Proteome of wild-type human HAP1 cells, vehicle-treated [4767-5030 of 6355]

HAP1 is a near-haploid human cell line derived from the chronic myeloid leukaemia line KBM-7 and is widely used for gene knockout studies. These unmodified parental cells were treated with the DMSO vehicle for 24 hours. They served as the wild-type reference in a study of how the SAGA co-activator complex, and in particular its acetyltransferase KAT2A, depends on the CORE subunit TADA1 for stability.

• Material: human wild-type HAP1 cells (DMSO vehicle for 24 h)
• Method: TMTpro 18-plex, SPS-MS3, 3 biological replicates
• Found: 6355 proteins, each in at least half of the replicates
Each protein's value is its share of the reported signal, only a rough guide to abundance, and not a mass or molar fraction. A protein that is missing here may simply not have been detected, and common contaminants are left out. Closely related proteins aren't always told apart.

• LSM1, U6 snRNA-associated Sm-like protein LSm1	22 ppm
• PTTG1/PTTG2/PTTG3P, Securin	22 ppm
• DLX5, Homeobox protein DLX-5	22 ppm
• MPG, DNA-3-methyladenine glycosylase	22 ppm
• ABCA3, Phospholipid-transporting ATPase ABCA3	22 ppm
• PLCL2, Inactive phospholipase C-like protein 2	22 ppm
• RCN3, Reticulocalbin-3	22 ppm
• EEF1AKMT2, EEF1A lysine methyltransferase 2	22 ppm
• PGK2, Phosphoglycerate kinase 2	22 ppm
• DHX35, Probable ATP-dependent RNA helicase DHX35	22 ppm
• OSBPL6, Oxysterol-binding protein-related protein 6	22 ppm
• SGO1, Shugoshin 1	22 ppm
• TTC33, Tetratricopeptide repeat protein 33	22 ppm
• DPP8, Dipeptidyl peptidase 8	22 ppm
• OCIAD2, OCIA domain-containing protein 2	22 ppm
• RFT1, Man(5)GlcNAc(2)-PP-dolichol translocation protein RFT1	22 ppm
• CAMKK2, Calcium/calmodulin-dependent protein kinase kinase 2	22 ppm
• ARL6IP1, ADP-ribosylation factor-like protein 6-interacting protein 1	22 ppm
• OSBPL3, Oxysterol-binding protein-related protein 3	22 ppm
• TBC1D2B, TBC1 domain family member 2B	22 ppm
• CYB5R4, Cytochrome b5 reductase 4	22 ppm
• CHURC1, Protein Churchill	22 ppm
• ASPM, Abnormal spindle-like microcephaly-associated protein	22 ppm
• PSEN1, Presenilin-1	22 ppm
• SLC7A6OS, Probable RNA polymerase II nuclear localization protein SLC7A6OS	22 ppm
• YIF1B, Protein YIF1B	22 ppm
• ISL2, Insulin gene enhancer protein ISL-2	22 ppm
• ERCC1, DNA excision repair protein ERCC-1	21 ppm
• KIF21A, Kinesin-like protein KIF21A	21 ppm
• PIP4K2B, Phosphatidylinositol 5-phosphate 4-kinase type-2 beta	21 ppm
• RAB4A/RAB4B, Ras-related protein Rab-4A	21 ppm
• SMYD2, N-lysine methyltransferase SMYD2	21 ppm
• AGRN, Agrin	21 ppm
• SLC37A4, Glucose-6-phosphate exchanger SLC37A4	21 ppm
• IFT57, Intraflagellar transport protein 57 homolog	21 ppm
• PPCDC, Phosphopantothenoylcysteine decarboxylase	21 ppm
• SMAP2, Stromal membrane-associated protein 2	21 ppm
• ZBTB33, Transcriptional regulator Kaiso	21 ppm
• MRPL32, Large ribosomal subunit protein bL32m	21 ppm
• TPP1, Tripeptidyl-peptidase 1	21 ppm
• ZNF217, Zinc finger protein 217	21 ppm
• ELL, RNA polymerase II elongation factor ELL	21 ppm
• IQCB1, IQ calmodulin-binding motif-containing protein 1	21 ppm
• PPCS, Phosphopantothenate--cysteine ligase	21 ppm
• COQ7, NADPH-dependent 3-demethoxyubiquinone 3-hydroxylase, mitochondrial	21 ppm
• AFAP1, Actin filament-associated protein 1	21 ppm
• SDCBP, Syntenin-1	21 ppm
• AIFM2, Ferroptosis suppressor protein 1	21 ppm
• DGKE, Diacylglycerol kinase epsilon	21 ppm
• IP6K1, Inositol hexakisphosphate kinase 1	21 ppm
• CNTLN, Centlein	21 ppm
• NME4, Nucleoside diphosphate kinase, mitochondrial	21 ppm
• SLC1A3, Excitatory amino acid transporter 1	21 ppm
• PRKCA, Protein kinase C alpha type	21 ppm
• PSMC3IP, Homologous-pairing protein 2 homolog	21 ppm
• RCE1, CAAX prenyl protease 2	21 ppm
• GTF2A2, Transcription initiation factor IIA subunit 2	21 ppm
• ATG5, Autophagy protein 5	21 ppm
• WBP4, WW domain-binding protein 4	21 ppm
• CDKN3, Cyclin-dependent kinase inhibitor 3	21 ppm
• RNF220, E3 ubiquitin-protein ligase RNF220	21 ppm
• TOLLIP, Toll-interacting protein	21 ppm
• DMXL2, DmX-like protein 2	21 ppm
• TUBB8/TUBB8B, Tubulin beta-8 chain	21 ppm
• RRN3, RNA polymerase I-specific transcription initiation factor RRN3	21 ppm
• ANGEL1, Protein angel homolog 1	21 ppm
• ETHE1, Persulfide dioxygenase ETHE1, mitochondrial	21 ppm
• FHL3, Four and a half LIM domains protein 3	21 ppm
• SPRYD7, SPRY domain-containing protein 7	21 ppm
• GON7, EKC/KEOPS complex subunit GON7	21 ppm
• FAM20B, Glycosaminoglycan xylosylkinase	21 ppm
• VEZF1, Vascular endothelial zinc finger 1	21 ppm
• NFAT5, Nuclear factor of activated T-cells 5	21 ppm
• NAA16, N-alpha-acetyltransferase 16, NatA auxiliary subunit	21 ppm
• APPL2, DCC-interacting protein 13-beta	21 ppm
• WDR54, WD repeat-containing protein 54	21 ppm
• NR2F6, Nuclear receptor subfamily 2 group F member 6	21 ppm
• RCOR3, REST corepressor 3	21 ppm
• TBC1D5, TBC1 domain family member 5	21 ppm
• SFT2D3, Vesicle transport protein SFT2C	21 ppm
• GOLGA7, Golgin subfamily A member 7	21 ppm
• MTMR12, Myotubularin-related protein 12	21 ppm
• LARP1B, La-related protein 1B	21 ppm
• GDAP2, Ganglioside-induced differentiation-associated protein 2	21 ppm
• ENDOG, Endonuclease G, mitochondrial	21 ppm
• RDH10, Retinol dehydrogenase 10	21 ppm
• RALGPS2, Ras-specific guanine nucleotide-releasing factor RalGPS2	21 ppm
• CCDC85C, Coiled-coil domain-containing protein 85C	21 ppm
• COMMD6, COMM domain-containing protein 6	21 ppm
• MAPK9, Mitogen-activated protein kinase 9	21 ppm
• CHTF8, Chromosome transmission fidelity protein 8 homolog	21 ppm
• TRAPPC2L, Trafficking protein particle complex subunit 2-like protein	21 ppm
• CENPQ, Centromere protein Q	21 ppm
• RNF17, RING finger protein 17	21 ppm
• IGF1R, Insulin-like growth factor 1 receptor	20 ppm
• MAP1A, Microtubule-associated protein 1A	20 ppm
• C5orf24, UPF0461 protein C5orf24	20 ppm
• RAB11FIP2, Rab11 family-interacting protein 2	20 ppm
• GRPEL2, GrpE protein homolog 2, mitochondrial	20 ppm
• STAT2, Signal transducer and activator of transcription 2	20 ppm
• TASOR, Protein TASOR	20 ppm
• FAM193A, Protein FAM193A	20 ppm
• BCAR1, Breast cancer anti-estrogen resistance protein 1	20 ppm
• SMAD5, Mothers against decapentaplegic homolog 5	20 ppm
• TYW1/TYW1B, S-adenosyl-L-methionine-dependent tRNA 4-demethylwyosine synthase TYW1	20 ppm
• COQ8B, Atypical kinase COQ8B, mitochondrial	20 ppm
• ANPEP, Aminopeptidase N	20 ppm
• COX7A2, Cytochrome c oxidase subunit 7A2, mitochondrial	20 ppm
• SHPRH, E3 ubiquitin-protein ligase SHPRH	20 ppm
• RAMAC/RAMACL, RNA guanine-N7 methyltransferase activating subunit	20 ppm
• XRCC3, DNA repair protein XRCC3	20 ppm
• MDK, Midkine	20 ppm
• TDRKH, Tudor and KH domain-containing protein	20 ppm
• MINDY3, Ubiquitin carboxyl-terminal hydrolase MINDY-3	20 ppm
• SEMA6A, Semaphorin-6A	20 ppm
• PDSS2, All trans-polyprenyl-diphosphate synthase PDSS2	20 ppm
• NUS1, Dehydrodolichyl diphosphate synthase complex subunit NUS1	20 ppm
• GPR108, Protein GPR108	20 ppm
• MYO9A, Unconventional myosin-IXa	20 ppm
• RAB6B, Ras-related protein Rab-6B	20 ppm
• RNF34, E3 ubiquitin-protein ligase RNF34	20 ppm
• DNA2, DNA replication ATP-dependent helicase/nuclease DNA2	20 ppm
• BAZ2B, Bromodomain adjacent to zinc finger domain protein 2B	20 ppm
• FAM83H, Protein FAM83H	20 ppm
• MRFAP1, MORF4 family-associated protein 1	20 ppm
• NCOA6, Nuclear receptor coactivator 6	20 ppm
• CCNDBP1, Cyclin-D1-binding protein 1	20 ppm
• MRPS21, Small ribosomal subunit protein bS21m	20 ppm
• L3MBTL2, Lethal(3)malignant brain tumor-like protein 2	20 ppm
• TMEM223, Transmembrane protein 223	20 ppm
• BRSK2, Serine/threonine-protein kinase BRSK2	20 ppm
• PIAS4, E3 SUMO-protein ligase PIAS4	20 ppm
• TMEM11, Transmembrane protein 11, mitochondrial	20 ppm
• AFF1, AF4/FMR2 family member 1	20 ppm
• TAP1, Antigen peptide transporter 1	20 ppm
• RBFA, Putative ribosome-binding factor A, mitochondrial	20 ppm
• ACYP1, Acylphosphatase-1	20 ppm
• KRAS, GTPase KRas	20 ppm
• SEPSECS, O-phosphoseryl-tRNA(Sec) selenium transferase	20 ppm
• LMF2, Lipase maturation factor 2	20 ppm
• CD46, Membrane cofactor protein	20 ppm
• DDX28, Probable ATP-dependent RNA helicase DDX28	20 ppm
• ZNRF2, E3 ubiquitin-protein ligase ZNRF2	20 ppm
• SETD7, Histone-lysine N-methyltransferase SETD7	20 ppm
• PEX1, Peroxisomal ATPase PEX1	20 ppm
• MTMR9, Myotubularin-related protein 9	20 ppm
• UBE2D1/UBE2D4, Ubiquitin-conjugating enzyme E2 D1	20 ppm
• CLTCL1, Clathrin heavy chain 2	20 ppm
• SPCS1, Signal peptidase complex subunit 1	20 ppm
• NAA20, N-alpha-acetyltransferase 20	20 ppm
• CHCHD5, Coiled-coil-helix-coiled-coil-helix domain-containing protein 5	20 ppm
• ERF, ETS domain-containing transcription factor ERF	20 ppm
• ZNF813, Zinc finger protein 813	20 ppm
• DTWD2, tRNA-uridine aminocarboxypropyltransferase 2	20 ppm
• TMEM38B, Trimeric intracellular cation channel type B	20 ppm
• NDUFC1, NADH dehydrogenase [ubiquinone] 1 subunit C1, mitochondrial	20 ppm
• PIEZO1, Piezo-type mechanosensitive ion channel component 1	20 ppm
• BLTP3B, Bridge-like lipid transfer protein family member 3B	20 ppm
• TDRD3, Tudor domain-containing protein 3	20 ppm
• ANO10, Anoctamin-10	20 ppm
• SLC7A3, Cationic amino acid transporter 3	19 ppm
• OPA3, Optic atrophy 3 protein	19 ppm
• TAF12, Transcription initiation factor TFIID subunit 12	19 ppm
• ASAP3, Arf-GAP with SH3 domain, ANK repeat and PH domain-containing protein 3	19 ppm
• DTNBP1, Dysbindin	19 ppm
• CDC6, Cell division control protein 6 homolog	19 ppm
• ANKRD54, Ankyrin repeat domain-containing protein 54	19 ppm
• RNF113A, E3 ubiquitin-protein ligase RNF113A	19 ppm
• PIGU, GPI-anchor transamidase component PIGU	19 ppm
• ACBD5, Acyl-CoA-binding domain-containing protein 5	19 ppm
• KMT2B, Histone-lysine N-methyltransferase 2B	19 ppm
• RNF181, E3 ubiquitin-protein ligase RNF181	19 ppm
• ALG9, Alpha-1,2-mannosyltransferase ALG9	19 ppm
• CROCC, Rootletin	19 ppm
• SMIM20, Small integral membrane protein 20	19 ppm
• PHF21A, PHD finger protein 21A	19 ppm
• RAB28, Ras-related protein Rab-28	19 ppm
• ELP6, Elongator complex protein 6	19 ppm
• WASHC2C, WASH complex subunit 2C	19 ppm
• FNTB, Protein farnesyltransferase subunit beta	19 ppm
• PRMT6, Protein arginine N-methyltransferase 6	19 ppm
• ARHGAP19, Rho GTPase-activating protein 19	19 ppm
• RAD17, Cell cycle checkpoint protein RAD17	19 ppm
• HSCB, Iron-sulfur cluster co-chaperone protein HscB	19 ppm
• AAMDC, Mth938 domain-containing protein	19 ppm
• MCCC1, Methylcrotonoyl-CoA carboxylase subunit alpha, mitochondrial	19 ppm
• SH3BGRL3, SH3 domain-binding glutamic acid-rich-like protein 3	19 ppm
• NADSYN1, Glutamine-dependent NAD(+) synthetase	19 ppm
• P3H4, Endoplasmic reticulum protein SC65	19 ppm
• NEK6, Serine/threonine-protein kinase Nek6	19 ppm
• OMA1, Metalloendopeptidase OMA1, mitochondrial	19 ppm
• RPL26L1, Ribosomal protein uL24-like	19 ppm
• KLHL22, Kelch-like protein 22	19 ppm
• TFAP2C, Transcription factor AP-2 gamma	19 ppm
• CDCA7L, Cell division cycle-associated 7-like protein	19 ppm
• ARHGAP10, Rho GTPase-activating protein 10	19 ppm
• TMEM9, Proton-transporting V-type ATPase complex assembly regulator TMEM9	19 ppm
• SSBP3, Single-stranded DNA-binding protein 3	19 ppm
• SPIN1/SPIN3, Spindlin-1	19 ppm
• FOXO3, Forkhead box protein O3	19 ppm
• CEBPB, CCAAT/enhancer-binding protein beta	19 ppm
• MT-ND2/TXK, NADH-ubiquinone oxidoreductase chain 2	19 ppm
• DMXL1, DmX-like protein 1	19 ppm
• KCTD10, BTB/POZ domain-containing adapter for CUL3-mediated RhoA degradation protein 3	19 ppm
• CD81, CD81 antigen	19 ppm
• CC2D1B, Coiled-coil and C2 domain-containing protein 1B	19 ppm
• DAP, Death-associated protein 1	19 ppm
• ANAPC16, Anaphase-promoting complex subunit 16	19 ppm
• ABHD11, sn-1-specific diacylglycerol lipase ABHD11	19 ppm
• ZMIZ1, Zinc finger MIZ domain-containing protein 1	19 ppm
• PRR36, Proline-rich protein 36	19 ppm
• AGAP3, Arf-GAP with GTPase, ANK repeat and PH domain-containing protein 3	19 ppm
• CDKN2AIPNL, CDKN2AIP N-terminal-like protein	19 ppm
• ARMC9, LisH domain-containing protein ARMC9	19 ppm
• PUS3, tRNA pseudouridine(38/39) synthase	19 ppm
• RFX1, MHC class II regulatory factor RFX1	19 ppm
• STK38, Serine/threonine-protein kinase 38	19 ppm
• ARV1, Protein ARV1	19 ppm
• NSD1, Histone-lysine N-methyltransferase, H3 lysine-36 specific	19 ppm
• C3orf38, Uncharacterized protein C3orf38	19 ppm
• PEX6, Peroxisomal ATPase PEX6	19 ppm
• BID, BH3-interacting domain death agonist	19 ppm
• NCOR2, Nuclear receptor corepressor 2	19 ppm
• NRF1, Nuclear respiratory factor 1	19 ppm
• ARHGEF18, Rho guanine nucleotide exchange factor 18	19 ppm
• DYNLL2, Dynein light chain 2, cytoplasmic	19 ppm
• TSPAN3, Tetraspanin-3	19 ppm
• PALM2AKAP2, PALM2-AKAP2 fusion protein	19 ppm
• DCP1B, mRNA-decapping enzyme 1B	19 ppm
• PPP2CB, Serine/threonine-protein phosphatase 2A catalytic subunit beta isoform	19 ppm
• TRAPPC6B, Trafficking protein particle complex subunit 6B	19 ppm
• HSDL1, Inactive hydroxysteroid dehydrogenase-like protein 1	19 ppm
• POP4, Ribonuclease P protein subunit p29	19 ppm
• FEM1B, Protein fem-1 homolog B	19 ppm
• TRAPPC1, Trafficking protein particle complex subunit 1	19 ppm
• ITPRID2, Protein ITPRID2	19 ppm
• LIN7A, Protein lin-7 homolog A	18 ppm
• PUS7L, Pseudouridylate synthase PUS7L	18 ppm
• ACADS, Short-chain specific acyl-CoA dehydrogenase, mitochondrial	18 ppm
• IGFBP2, Insulin-like growth factor-binding protein 2	18 ppm
• PTPMT1, Phosphatidylglycerophosphatase and protein-tyrosine phosphatase 1	18 ppm
• VMA12, Vacuolar ATPase assembly protein VMA12	18 ppm
• SNAP47, Synaptosomal-associated protein 47	18 ppm
• AMFR, E3 ubiquitin-protein ligase AMFR	18 ppm
• KIF7, Kinesin-like protein KIF7	18 ppm
• MAP3K2, Mitogen-activated protein kinase kinase kinase 2	18 ppm
• RNF126, E3 ubiquitin-protein ligase RNF126	18 ppm
• GRIN2D, Glutamate receptor ionotropic, NMDA 2D	18 ppm
• AP3S2, AP-3 complex subunit sigma-2	18 ppm
• STX4, Syntaxin-4	18 ppm
• AP1G2, AP-1 complex subunit gamma-like 2	18 ppm
• TSEN2, tRNA-splicing endonuclease subunit Sen2	18 ppm
• UBAP1, Ubiquitin-associated protein 1	18 ppm
• NUDT19, Acyl-coenzyme A diphosphatase NUDT19	18 ppm
• POGK, Pogo transposable element with KRAB domain	18 ppm
• NFKBIB, NF-kappa-B inhibitor beta	18 ppm
• CRABP2, Cellular retinoic acid-binding protein 2	18 ppm
• MEA1, Male-enhanced antigen 1	18 ppm
• TMEM131, Transmembrane protein 131	18 ppm
• MAEA, E3 ubiquitin-protein transferase MAEA	18 ppm
• SYVN1, E3 ubiquitin-protein ligase synoviolin	18 ppm
• C16orf87, UPF0547 protein C16orf87	18 ppm
• C19orf25, UPF0449 protein C19orf25	18 ppm
• MED31, Mediator of RNA polymerase II transcription subunit 31	18 ppm